# Zinc finger protein DPF3 (DPF3) in Homo sapiens

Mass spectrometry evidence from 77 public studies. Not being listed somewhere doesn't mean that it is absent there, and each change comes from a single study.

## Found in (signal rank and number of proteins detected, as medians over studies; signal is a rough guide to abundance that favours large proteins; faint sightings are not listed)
BeWo b30 cells [#1600 of 4000 (1 study)]
iPSC-derived cardiomyocytes [#2300 of 6000 (3 studies, 2100 to 4400)]
JJN-3 cells [#2800 of 8400 (1 study)]
NCI-H929 cells [#2800 of 8500 (1 study)]
ovarian carcinoma [#2100 of 4400 (1 study)]
iPSC-derived neurons [#2900 of 7600 (2 studies, 2100 to 3600)]
iPSC-derived cardioids [#2300 of 4600 (1 study)]
MM.1S cells [#3000 of 7000 (3 studies, 2900 to 3000)]
cardiac organoids [#2200 of 3900 (1 study)]
patient-derived glioblastoma cells [#2500 of 4100 (1 study)]
iPSC-derived astrocytes (Homo sapiens with JC polyomavirus) [#3400 of 7600 (1 study)]
LOUCY cells [#2400 of 3600 (1 study)]
OPM-2 cells [#3600 of 8100 (1 study)]
induced neurons [#3700 of 7600 (3 studies, 3400 to 6600)]
LP-1 cells [#3900 of 8100 (1 study)]
iPSC-derived microglia [#3500 of 6500 (1 study)]
TIG-3 cells [#3600 of 6700 (1 study)]
PC-3 cells [#4000 of 8300 (2 studies, 3900 to 4200)]
SK-N-BE(2) cells [#4100 of 7600 (1 study)]
iPSC-derived neuronal cells [#4100 of 7600 (1 study)]
fibroblasts [#4000 of 7200 (2 studies, 4000 to 4100)]
induced pluripotent stem cells [#4300 of 7800 (1 study)]
Jurkat cells [#4500 of 8000 (2 studies, 4400 to 4600)]
iPSC-derived neural cells [#4600 of 8300 (1 study)]
D283 Med cells [#5100 of 9600 (1 study)]
fibroblasts (Homo sapiens with Human betaherpesvirus 5) [#4300 of 6900 (1 study)]
medulloblastoma [#4400 of 7200 (1 study)]
NB1 cells [#4800 of 8300 (2 studies, 2800 to 6800)]
HEL92.1.7 cells [#4100 of 5800 (1 study)]
differentiated neural progenitor cells [#4100 of 5900 (1 study)]
T-ALL cells [#4600 of 7500 (1 study)]
endothelial colony forming cells [#5000 of 8300 (1 study)]
iPSC-derived cardiac cells [#4600 of 6800 (1 study)]
BLM cells [#4900 of 7700 (1 study)]
hTERT RPE-1 cells [#4800 of 7100 (1 study)]
colon organoids [#4700 of 6800 (1 study)]
EA.hy926 cells [#5300 of 7900 (2 studies, 4500 to 6000)]
TT cells [#5500 of 8100 (1 study)]
blood outgrowth endothelial cells [#5600 of 8300 (1 study)]
iPSC-derived dopaminergic neurons [#5800 of 8800 (1 study)]
Flp-In T-REx 293 cells [#5800 of 8300 (1 study)]
aortic endothelial cells [#6000 of 8600 (1 study)]
NCI-H660 cells [#6300 of 9500 (1 study)]
Merkel cell carcinoma xenograft tumor (Homo sapiens with Mus musculus) [#7300 of 11000 (1 study)]

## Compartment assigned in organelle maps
nucleus [NCI-H1568 cells, NCI-H1975 cells, HEK293 cells]

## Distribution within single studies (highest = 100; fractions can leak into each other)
thyroid cancer cells 100, bone cancer cell lines 63, pleura cancer cell lines 44, haematopoietic and lymphoid cancer cell lines 41, down to pancreas cancer cell lines 11
BT-549 cells 100, HCC1187 cells 17, SK-BR-3 cells 15, HCC1569 cells 12, down to LCC2 cells 10
BT-549 cells 100, MDA-MB-453 cells 60, HCC2157 cells 23, MDA-MB-231 cells 21, down to MDA-MB-468 cells 14
GIN8 cells 100, astrocytes 65

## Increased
interferon gamma vs untreated — cultured human brain endothelial cells — 2x (n=3)
14 days of differentiation (PBS) vs undifferentiated — human neural stem cells differentiated in culture for 14 days vs human neural stem cells in culture — 1.7x (n=3)
day 3 of neuronal differentiation vs undifferentiated iPSCs — human KOLF2.1J iPSCs differentiated into neurons in culture — quantified only in day 3 (n=5)
day 7 of neuronal differentiation vs undifferentiated iPSCs — human KOLF2.1J iPSCs differentiated into neurons in culture — quantified only in day 7 (n=5)
day 10 of neuronal differentiation vs undifferentiated iPSCs — human KOLF2.1J iPSCs differentiated into neurons in culture — quantified only in day 10 (n=5)
day 14 of neuronal differentiation vs undifferentiated iPSCs — human KOLF2.1J iPSCs differentiated into neurons in culture — quantified only in day 14 (n=5); this study has 2 more such comparisons
day 7 of differentiation vs day 0 iPSCs — human Ff-I01 iPSCs differentiated into hepatocyte-like cells in 2D culture — 1.6x (n=3)
day 11 of differentiation vs day 0 iPSCs — human Ff-I01 iPSCs differentiated into hepatocyte-like cells in 2D culture — 3.4x (n=3)
day 13 of differentiation vs day 0 iPSCs — human Ff-I01 iPSCs differentiated into hepatocyte-like cells in 2D culture — 22x (n=3)
day 17 of differentiation vs day 0 iPSCs — human Ff-I01 iPSCs differentiated into hepatocyte-like cells in 2D culture — 43x (n=2)
day 21 of differentiation vs day 0 iPSCs — human Ff-I01 iPSCs differentiated into hepatocyte-like cells in 2D culture — 20x (n=3)
activation for 18 h vs unstimulated — human Jurkat T cells — 2.2x (n=3)
day 15 of differentiation vs day 0, wild type — human LUHMES cells differentiated towards neurons in culture — quantified only in WT day 15 (n=3)
ALKAL2 with lorlatinib vs ALKAL2 alone, 24 h — human NB1 neuroblastoma cells — 1.3x (n=2)
differentiated vs undifferentiated, wild type — human SH-SY5Y neuroblastoma cells — quantified only in Diff WT (n=3)

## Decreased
osteogenic induction for 14 days vs growth medium (day 0), mock control cells — human ASC/TERT1 adipose-derived mesenchymal stem cells carrying an empty vector — 3.1x (n=3)
doxycycline-induced EWSR1-ERG knockdown vs untreated — human CHLA-25 Ewing sarcoma cells with doxycycline-inducible EWSR1-ERG shRNA — 2.8x (n=3)
MG132 vs DMSO in complete medium — human HEK293T cells — 2x (n=4)
MG132 vs DMSO in cysteine-free medium — human HEK293T cells — 2x (n=4)
replicative senescent vs proliferative, both ATP-supplemented — NP-40-soluble fraction of human IMR90 lung fibroblasts — 1.7x (n=4)
replicative senescent vs proliferative — total lysate of human IMR90 lung fibroblasts — 1.5x (n=4)
DMAG-17 (3 days) vs untreated — proliferative early-passage human IMR90 lung fibroblasts — 1.6x (n=3)
hydrogen peroxide (2 h, lysed 24 h later) vs untreated — proliferative early-passage human IMR90 lung fibroblasts — 1.8x (n=3)
replicative senescence vs proliferative, both treated with 8 uM Bortezomib for 4 h — human IMR90 lung fibroblasts — 1.5x (n=4)
iPSC 201B7 vs parental dermal fibroblasts — human induced pluripotent stem cells 201B7 vs human dermal fibroblasts HDF1388 in culture — quantified only in Fibroblasts (n=3)
palbociclib (7 days) vs DMSO, in serum-containing medium — human MDA-MB-231 breast cancer cells — 1.5x (n=2)
palbociclib (7 days) vs DMSO, serum-free medium for the last 24 h — human MDA-MB-231 breast cancer cells — 1.7x (n=3)
doxycycline-induced EWSR1-FLI1 knockdown vs untreated — human MHH-ES-1 Ewing sarcoma cells with doxycycline-inducible EWSR1-FLI1 shRNA — 18x (n=3)
CHI3L1 overexpression vs empty vector — patient-derived glioblastoma cell lines grown as neurospheres — 1.6x (n=5)
aging vs control — human WI-38 fibroblast cells — 2x

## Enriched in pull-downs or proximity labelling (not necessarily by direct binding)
PU.1-BirA vs NLS-BirA — BirA fusion streptavidin pull-downs from human CTV-1 cells — 6.2x (n=3)
PU.1 ΔQ-BirA vs NLS-BirA — BirA fusion streptavidin pull-downs from human CTV-1 cells — 3x (n=3)
BirA*-GR pull-down vs BirA* alone, both with dexamethasone — BioID streptavidin pull-downs of BirA*-GR from human Flp-In T-REx 293 cells vs streptavidin pull-downs of BirA* control from human Flp-In T-REx 293 cells — quantified only in GR Dex (n=2)
anti-BCL7A pull-down vs IgG pull-down, cells with wild-type BCL7A — pull-downs from human HBL-1 DLBCL cells — quantified only in BCL7A WT (n=2)
BRG1 immunoprecipitation vs IgG control — nuclear extracts of human embryonic stem cell-derived retinal pigmented epithelium (hES-RPE) cells — quantified only in BRG1 IP (n=3)
CXXC1 pull-down vs IgG control — anti-IgG, anti-CXXC1 and anti-SETD1 immunoprecipitations from human multiple myeloma cells — quantified only in CXXC1 IP (n=4)
SMARCA4 (BRG1) pull-down vs IgG control — anti-IgG pull-downs from human NL20 bronchial epithelial cells — quantified only in SMARCA4 IP (n=2)
anti-TBC1D4 pull-down (basal) vs control IgG — anti-TBC1D4 immunoprecipitates from human skeletal muscle — 2.5x (n=4)
anti-TBC1D4 pull-down (insulin-stimulated) vs control IgG — anti-TBC1D4 immunoprecipitates from human skeletal muscle — 2.6x (n=4)

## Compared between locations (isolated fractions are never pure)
nucleus vs cytosol, resting cells — Homo sapiens CD4+ T cells — 3.4x higher (n=3)
nuclear vs cytoplasmic fraction, mock-infected — Homo sapiens foreskin fibroblasts — quantified only in Nucleus mock (n=3)